**Glycine max LOC100798465 (Co-chaperone protein p23)**

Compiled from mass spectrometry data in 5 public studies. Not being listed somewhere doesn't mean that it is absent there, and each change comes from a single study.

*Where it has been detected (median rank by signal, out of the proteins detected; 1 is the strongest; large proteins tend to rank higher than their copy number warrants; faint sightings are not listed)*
* seed: no. 440 of 3500 (1 study)
* alternative protein food: no. 670 of 4300 (1 study)
* radicle: no. 1200 of 3100 (1 study)
* root: no. 2600 of 5500 (1 study)
* leaf: no. 3500 of 7200 (1 study)